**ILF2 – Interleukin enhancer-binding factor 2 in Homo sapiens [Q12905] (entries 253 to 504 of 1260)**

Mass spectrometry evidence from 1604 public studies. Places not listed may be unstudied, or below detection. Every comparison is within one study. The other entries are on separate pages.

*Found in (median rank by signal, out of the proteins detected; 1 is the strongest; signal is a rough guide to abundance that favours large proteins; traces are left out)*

- kidney endothelial cells; rank 380 of 8500 (1 study)
- PNT1A cells; rank 300 of 5300 (1 study)
- SW480 and SW620 cells; rank 250 of 3700 (1 study)
- EGI-1 cells; rank 320 of 5800 (1 study)
- HUVEC-CS cells; rank 320 of 5900 (1 study)
- SK-OV-3 cells; rank 280 of 4400 (4 studies, 220 to 2100)
- MM6 cells; rank 320 of 5900 (1 study)
- ME-1 cells; rank 320 of 5800 (1 study)
- ARPE-19 cells; rank 340 of 6600 (2 studies, 320 to 370)
- SUM159PT cells; rank 320 of 5600 (6 studies, 170 to 1200)
- HEK293T cells (Homo sapiens with Severe acute respiratory syndrome coronavirus 2); rank 310 of 5200 (1 study)
- RC-K8 cells; rank 380 of 7800 (1 study)
- iPSC-derived retinal pigment epithelium; rank 380 of 7600 (1 study)
- PC-3 cells; rank 330 of 5800 (10 studies, middle half 210 to 380)
- LOUCY cells; rank 260 of 3600 (1 study)
- craniopharyngioma; rank 260 of 3600 (1 study)
- lung endothelial cells; rank 400 of 8500 (1 study)
- induced regulatory T cells; rank 260 of 3500 (1 study)
- A431 cells; rank 350 of 6200 (4 studies, 110 to 550)
- liver endothelial cells; rank 400 of 8400 (1 study)
- SK-N-SH cells; rank 250 of 3300 (1 study)
- Jurkat cells; rank 340 of 5900 (18 studies, middle half 240 to 470)
- pancreatic cancer cells; rank 350 of 6300 (3 studies, 80 to 480)
- ovarian clear cell carcinoma cells; rank 350 of 6100 (1 study)
- jejunal enteroids; rank 370 of 6700 (1 study)
- iPSC-derived astrocytes; rank 370 of 6800 (4 studies, 230 to 600)
- Calu-3 cells (Homo sapiens with Severe acute respiratory syndrome coronavirus 2); rank 380 of 7400 (4 studies, 260 to 780)
- SD-1 cells; rank 340 of 5700 (1 study)
- ALL-SIL cells; rank 260 of 3300 (1 study)
- RS4;11 cells; rank 340 of 5800 (1 study)
- MCF7 cells; rank 290 of 4200 (37 studies, middle half 190 to 460)
- diffuse intrinsic pontine glioma cells; rank 230 of 2600 (1 study)
- 1BR3-hTERT cells; rank 390 of 7400 (1 study)
- iPSC-derived myoblasts; rank 340 of 5700 (1 study)
- LNCaP-abl cells; rank 200 of 1900 (1 study)
- MUTZ-3 cells; rank 290 of 4200 (1 study)
- U1 cells (Homo sapiens with Human immunodeficiency virus 1); rank 360 of 6400 (1 study)
- osteosarcoma cells; rank 380 of 7100 (1 study)
- OPM-2 cells; rank 410 of 8100 (1 study)
- amniotic fluid cells; rank 240 of 2700 (1 study)
- NCI-H838 cells; rank 260 of 3100 (1 study)
- OVCAR-3 cells; rank 390 of 7300 (3 studies, 160 to 520)
- SK-HEP-1 cells; rank 280 of 3600 (1 study)
- DLD-1 cells; rank 280 of 3800 (9 studies, middle half 220 to 340)
- LP-1 cells; rank 420 of 8100 (1 study)
- H9 embryonic stem cells; rank 310 of 4600 (1 study)
- GP2d cells; rank 370 of 6200 (1 study)
- SF188 cells; rank 240 of 2800 (1 study)
- PLB-985 cells; rank 360 of 5900 (1 study)
- AC16 cells; rank 380 of 6500 (2 studies, 260 to 490)
- A549-ACE2 cells (Homo sapiens with Severe acute respiratory syndrome coronavirus 2); rank 350 of 5700 (3 studies, 210 to 870)
- SCaBER cells; rank 340 of 5400 (1 study)
- MDA-MB-231 cells; rank 300 of 4100 (40 studies, middle half 230 to 450)
- SW1990 cells; rank 400 of 7000 (1 study)
- imBMEP-A cells; rank 280 of 3500 (1 study)
- H441 cells; rank 410 of 7600 (3 studies, 260 to 580)
- SW48 cells; rank 280 of 3400 (1 study)
- ACH-3P cells; rank 240 of 2600 (1 study)
- LPS141 cells; rank 390 of 6600 (1 study)
- A549-ACE2 cells; rank 360 of 5700 (3 studies, 210 to 870)
- A549 cells (Homo sapiens with Influenza A virus); rank 400 of 7100 (4 studies, 230 to 560)
- CCRF-CEM cells; rank 290 of 3600 (1 study)
- HFF-1 cells; rank 330 of 4700 (4 studies, 310 to 460)
- triple-negative breast cancer cells; rank 230 of 2300 (1 study)
- UM-UC-3 cells; rank 310 of 4100 (2 studies, 190 to 430)
- CD4+ T cells; rank 340 of 5200 (4 studies, 41 to 720)
- NT2-D1 cells; rank 330 of 4800 (1 study)
- skin tumor; rank 280 of 3500 (2 studies, 220 to 350)
- RPE1 cells; rank 260 of 3000 (6 studies, 190 to 580)
- SK-N-BE(2)-C cells; rank 330 of 4700 (1 study)
- HCC827 cells; rank 320 of 4500 (2 studies, 210 to 440)
- OV231 cells; rank 410 of 7200 (1 study)
- blood outgrowth endothelial cells; rank 440 of 8300 (1 study)
- HT-1080 cells; rank 340 of 5000 (5 studies, 180 to 460)
- cardiac endothelial cells; rank 440 of 8400 (1 study)
- NCI-H660 cells; rank 470 of 9500 (1 study)
- SK-N-SH cells (Homo sapiens with Japanese encephalitis virus); rank 270 of 3200 (1 study)
- patient-derived tumoroids; rank 400 of 6600 (1 study)
- neural stem cell spheroids; rank 250 of 2600 (1 study)
- MEL202 R625G-DEG cells; rank 430 of 7900 (1 study)
- regulatory T cells; rank 270 of 3100 (1 study)
- A549 cells (Homo sapiens with Influenza B virus); rank 360 of 5300 (1 study)
- A549-ACE2 cells (Homo sapiens with Severe acute respiratory syndrome-related coronavirus); rank 370 of 5700 (1 study)
- SKM-1 cells; rank 380 of 6000 (1 study)
- H1688 cells; rank 230 of 2200 (1 study)
- AML cells; rank 370 of 5800 (4 studies, 59 to 460)
- CD4+ CAR-T cells; rank 350 of 5100 (1 study)
- UPMM3 cells; rank 280 of 3200 (1 study)
- ReN-derived astrocytes; rank 240 of 2300 (1 study)
- Kasumi-1 cells; rank 330 of 4500 (3 studies, 160 to 630)
- Ishikawa cells; rank 360 of 5400 (2 studies, 300 to 420)
- SaOS-2 cells; rank 360 of 5400 (2 studies, 86 to 640)
- MOLM-13 cells; rank 340 of 4800 (4 studies, 140 to 390)
- SCC-25 cells; rank 280 of 3300 (1 study)
- Huh7 cells; rank 410 of 6900 (13 studies, middle half 230 to 450)
- Mono-Mac-6 cells; rank 380 of 6000 (1 study)
- TEX cells; rank 410 of 6800 (1 study)
- OE33 cells; rank 340 of 4600 (2 studies, 260 to 420)
- U937 cells; rank 370 of 5400 (6 studies, 270 to 420)
- N/TERT keratinocytes; rank 340 of 4700 (1 study)
- iPSC-derived cardiomyocytes; rank 340 of 4600 (8 studies, middle half 170 to 450)
- monocyte-derived mature dendritic cells (Homo sapiens with Human alphaherpesvirus 1); rank 310 of 3900 (1 study)
- UPMD2 cells; rank 280 of 3200 (1 study)
- C1R cells; rank 240 of 2200 (1 study)
- H4 neuroglioma cells; rank 300 of 3500 (1 study)
- BJ fibroblasts; rank 250 of 2500 (1 study)
- SK-MEL-239 cells; rank 350 of 4700 (1 study)
- limbal epithelial stem cells; rank 320 of 4100 (1 study)
- conventional CD4+ T cells; rank 280 of 3000 (1 study)
- SK-BR-3 cells; rank 380 of 5600 (3 studies, 370 to 2100)
- CD8+ CAR-T cells; rank 410 of 6400 (1 study)
- colorectal cancer organoids; rank 350 of 4600 (4 studies, 220 to 480)
- HEL cells; rank 380 of 5500 (1 study)
- KG-1 cells; rank 400 of 6000 (1 study)
- HSC-6 cells; rank 290 of 3200 (1 study)
- NB1 cells; rank 470 of 8300 (2 studies, 190 to 750)
- giant cell tumor of bone cells; rank 430 of 7000 (1 study)
- Hs 578T cells; rank 380 of 5600 (2 studies, 300 to 460)
- BPH1 cells; rank 200 of 1600 (1 study)
- activated CD4+ T cells; rank 300 of 3400 (1 study)
- Hep3B2.1-7 cells; rank 420 of 6600 (1 study)
- cortical neurons; rank 240 of 2200 (1 study)
- ML-2 cells; rank 400 of 5800 (1 study)
- LS174T cells; rank 360 of 4700 (2 studies, 340 to 380)
- U-87 MG cells; rank 370 of 5200 (4 studies, 300 to 780)
- microglia; rank 440 of 7200 (1 study)
- endothelial colony forming cells; rank 480 of 8300 (1 study)
- brainstem organoids; rank 290 of 3000 (1 study)
- THP-1 cells; rank 350 of 4400 (20 studies, middle half 280 to 410)
- CD3+ T cells; rank 300 of 3100 (1 study)
- pancreatic cancer cell lines; rank 310 of 3500 (1 study)
- Huh-7 Lunet cells; rank 280 of 2700 (1 study)
- enteroids; rank 430 of 6300 (1 study)
- SQ20B cells; rank 300 of 3200 (1 study)
- OE19 cells; rank 310 of 3200 (1 study)
- cancer cell lines; rank 450 of 6900 (2 studies, 280 to 620)
- MO3.13 cells; rank 230 of 1800 (4 studies, 63 to 450)
- SK-N-SH cells (Homo sapiens with West Nile virus); rank 310 of 3200 (1 study)
- ovarian carcinoma; rank 360 of 4400 (1 study)
- RCC4 cells; rank 430 of 6300 (1 study)
- GAMG cells; rank 450 of 7000 (2 studies, 220 to 690)
- hematopoietic stem cells; rank 320 of 3500 (1 study)
- A-498 cells; rank 400 of 5300 (2 studies, 390 to 410)
- cancer-associated fibroblasts; rank 450 of 6700 (2 studies, 410 to 490)
- OCI-AML3 cells; rank 360 of 4300 (3 studies, 300 to 380)
- C3A cells; rank 320 of 3400 (1 study)
- umbilical vein endothelial cells; rank 350 of 4100 (6 studies, 210 to 990)
- HFFF-TERT fibroblasts (Homo sapiens with human cytomegalovirus); rank 420 of 5800 (1 study)
- NCI-H2030 cells; rank 420 of 5600 (2 studies, 380 to 440)
- Mast97 cells; rank 520 of 8700 (1 study)
- PL-21 cells; rank 420 of 5700 (1 study)
- prostate cancer organoids; rank 470 of 7100 (1 study)
- cortical organoids; rank 390 of 4800 (5 studies, 89 to 480)
- HBEC3-KT cells; rank 380 of 4600 (1 study)
- monocytes (Homo sapiens with Zika virus); rank 300 of 2800 (1 study)
- MOLT-16 cells; rank 330 of 3400 (1 study)
- pericytes (Homo sapiens with Severe acute respiratory syndrome coronavirus 2); rank 460 of 6500 (1 study)
- hTERT RPE-1 cells; rank 480 of 7100 (3 studies, 370 to 560)
- gingival epithelial cells; rank 190 of 1100 (1 study)
- mature monocyte-derived dendritic cells (Homo sapiens with human herpesvirus 2); rank 350 of 3800 (1 study)
- Huh7 cells (Homo sapiens with Dengue virus); rank 240 of 1800 (1 study)
- Huh7 cells (Homo sapiens with Severe acute respiratory syndrome coronavirus 2); rank 440 of 5900 (2 studies, 270 to 610)
- MCF10A cells; rank 340 of 3400 (11 studies, middle half 260 to 410)
- HSB-2 cells; rank 330 of 3300 (1 study)
- bone marrow stromal stem cells; rank 350 of 3700 (1 study)
- MAST109 cells; rank 540 of 8700 (1 study)
- low-density neutrophils; rank 330 of 3200 (1 study)
- paraganglioma; rank 340 of 3500 (1 study)
- monocyte-derived mature dendritic cells (Homo sapiens with Human alphaherpesvirus 2); rank 360 of 3900 (1 study)
- JSQ-3 cells; rank 330 of 3300 (1 study)
- glioblastoma; rank 350 of 3600 (7 studies, 110 to 1700)
- HGEK-16 gingival keratinocytes (Homo sapiens with Aggregatibacter aphrophilus); rank 340 of 3300 (1 study)
- naive pluripotent stem cells; rank 380 of 4300 (1 study)
- PC-3 and PC-3M cells; rank 300 of 2600 (1 study)
- MM.1S cells; rank 440 of 5600 (8 studies, middle half 300 to 800)
- Burkitt lymphoma tumor; rank 410 of 4900 (1 study)
- gingival fibroblasts (Homo sapiens with Human alphaherpesvirus 1); rank 420 of 5200 (1 study)
- SIG-M5 cells; rank 450 of 5800 (1 study)
- tumor pericytes; rank 440 of 5600 (1 study)
- fibroblasts (Homo sapiens with human cytomegalovirus); rank 480 of 6600 (1 study)
- mature monocyte-derived dendritic cells; rank 370 of 3800 (1 study)
- Caco-2 cells (Homo sapiens with Severe acute respiratory syndrome coronavirus 2); rank 430 of 5100 (4 studies, 210 to 660)
- KGN cells; rank 380 of 4100 (3 studies, 310 to 390)
- ECRF24 cells; rank 340 of 3300 (1 study)
- Caco-2 cells; rank 400 of 4500 (7 studies, 220 to 890)
- BEAS-2B cells; rank 300 of 2500 (3 studies, 240 to 680)
- KCNR cells; rank 560 of 8700 (1 study)
- pericytes (Homo sapiens with Human immunodeficiency virus 1 with Severe acute respiratory syndrome coronavirus 2); rank 490 of 6500 (1 study)
- liver metastasis; rank 510 of 7000 (1 study)
- A549 cells; rank 480 of 6200 (32 studies, middle half 350 to 660)
- cardiac organoids; rank 440 of 5200 (2 studies, 370 to 520)
- air-liquid interface bronchial epithelial cultures (Homo sapiens with Rhinovirus C); rank 270 of 1900 (1 study)
- T47D cells; rank 400 of 4300 (8 studies, middle half 360 to 500)
- renal proximal tubular epithelial cells; rank 540 of 7500 (1 study)
- Panc-1 cells; rank 450 of 5300 (9 studies, middle half 320 to 500)
- SNU-C5 cells (Homo sapiens with Escherichia coli); rank 590 of 9100 (1 study)
- meibomian gland carcinoma cells; rank 380 of 3800 (1 study)
- OCI-AML2 cells; rank 450 of 5200 (2 studies, 430 to 470)
- breast tumor; rank 350 of 3200 (9 studies, middle half 280 to 440)
- colorectal tumor; rank 400 of 4000 (5 studies, 360 to 540)
- SCC13 cells; rank 410 of 4400 (1 study)
- HGEK-16 gingival keratinocytes; rank 350 of 3100 (1 study)
- MCF7 and T47D cells; rank 540 of 7400 (1 study)
- myospheres; rank 310 of 2500 (1 study)
- SCC61 cells; rank 360 of 3300 (1 study)
- placenta barrier model; rank 530 of 7000 (1 study)
- mesangial cells; rank 520 of 6800 (1 study)
- striatum; rank 180 of 840 (1 study)
- testis; rank 400 of 3900 (2 studies, 180 to 610)
- aortic endothelial cells; rank 500 of 6100 (2 studies, 390 to 600)
- KM12C cells; rank 520 of 6800 (1 study)
- bone marrow; rank 400 of 3800 (2 studies, 300 to 500)
- A549 cells (Homo sapiens with Severe acute respiratory syndrome coronavirus 2); rank 410 of 4100 (4 studies, 250 to 960)
- UPMM2 cells; rank 350 of 3000 (1 study)
- H1944 cells; rank 340 of 2700 (1 study)
- CD8+ T cells; rank 320 of 2400 (4 studies, 170 to 730)
- lymphoblastoid cells; rank 390 of 3600 (2 studies, 270 to 510)
- retinal pigment epithelium; rank 550 of 7100 (1 study)
- HGEK-16 gingival keratinocytes (Homo sapiens with Aggregatibacter aphrophilus with Aggregatibacter actinomycetemcomitans); rank 380 of 3300 (1 study)
- lung tumor; rank 450 of 4700 (5 studies, 330 to 1300)
- adipose-derived stem cells; rank 360 of 3100 (1 study)
- 786-O cells; rank 260 of 1600 (3 studies, 200 to 420)
- urothelial cells (Homo sapiens with BK polyomavirus); rank 570 of 7500 (1 study)
- urothelial cells; rank 570 of 7500 (1 study)
- THP-1 macrophages; rank 450 of 4800 (9 studies, middle half 360 to 550)
- peripheral blood mononuclear cells; rank 510 of 5900 (5 studies, 48 to 810)
- medial ganglionic eminence; rank 180 of 760 (1 study)
- BT-20 cells; rank 510 of 6000 (2 studies, 470 to 560)
- BJ-5ta cells; rank 530 of 6400 (1 study)
- monocyte-derived mature dendritic cells; rank 410 of 3900 (1 study)
- pancreatic β-like cell spheroids; rank 320 of 2400 (1 study)
- AsPC-1 cells; rank 420 of 4000 (3 studies, 410 to 590)
- pancreatic tumor epithelium; rank 380 of 3200 (1 study)
- PEO1 cells; rank 530 of 6300 (1 study)
- KM12SM cells; rank 550 of 6700 (1 study)
- lateral ganglionic eminence; rank 190 of 770 (1 study)
- cervical squamous cell carcinoma cells; rank 540 of 6300 (1 study)
- iris; rank 350 of 2800 (1 study)
- renal proximal tubular epithelial cells (Homo sapiens with BK polyomavirus); rank 580 of 7500 (1 study)
- IMR-90 cells; rank 580 of 7500 (1 study)
- dental pulp stem cells; rank 450 of 4400 (1 study)
- T cells; rank 410 of 3700 (7 studies, 230 to 890)
- SUIT-2 cells; rank 320 of 2300 (2 studies, 320 to 330)
- pancreatic duct-like organoids; rank 490 of 5200 (2 studies, 180 to 800)
- cardiac fibroblasts; rank 390 of 3200 (2 studies, 350 to 420)
- thyroid gland; rank 430 of 4000 (3 studies, 400 to 590)
- differentiated SH-SY5Y cells; rank 250 of 1300 (1 study)
- midbrain organoids; rank 460 of 4400 (2 studies, 110 to 800)
- nasal epithelium ALI culture; rank 450 of 4300 (1 study)
- mature monocyte-derived dendritic cells (Homo sapiens with human herpesvirus 1); rank 420 of 3800 (1 study)
- HFFF-TERT fibroblasts; rank 580 of 6900 (2 studies, 380 to 770)
- glioblastoma tumor; rank 390 of 3100 (1 study)